== PX domain-containing protein (SNX4), Gallus gallus ==

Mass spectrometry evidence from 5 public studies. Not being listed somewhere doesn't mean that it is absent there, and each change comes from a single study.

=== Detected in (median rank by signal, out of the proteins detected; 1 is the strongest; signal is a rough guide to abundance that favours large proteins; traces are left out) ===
brain	no. 2300 of 6300 (1 study)
midbrain	no. 2500 of 5800 (1 study)
chondrogenic micromass culture	no. 2600 of 5900 (1 study)
liver	no. 3700 of 5300 (1 study)

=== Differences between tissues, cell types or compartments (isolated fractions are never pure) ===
migrasomes (trypsin) vs cell body [Gallus gallus embryo cells]: 1.4× lower (n=2)